**Gallus gallus LOC107050474 (Uncharacterized protein)**

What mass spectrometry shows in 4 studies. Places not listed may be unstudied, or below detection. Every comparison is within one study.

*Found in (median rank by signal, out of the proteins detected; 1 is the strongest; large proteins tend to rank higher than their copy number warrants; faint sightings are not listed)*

- midbrain; no. 840 of 5800 (1 study)
- bursa of Fabricius (Gallus gallus with Reticuloendotheliosis virus); no. 1100 of 5600 (1 study)
- chondrogenic micromass culture; no. 1500 of 5900 (1 study)

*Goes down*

- day 15 vs day 1 of chondrogenic culture [chondrogenic micromass cultures from chicken embryonic limb bud chondroprogenitor cells]: 2.4x (n=3)
- day 6 vs day 1 of chondrogenic culture [chondrogenic micromass cultures from chicken embryonic limb bud chondroprogenitor cells]: 1.9x (n=3)

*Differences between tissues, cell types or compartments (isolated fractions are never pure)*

- migrasomes (collagen) vs cell body [Gallus gallus embryo cells]: 1.9x lower (n=3)
- migrasomes (trypsin) vs cell body [Gallus gallus embryo cells]: 1.9x lower (n=2)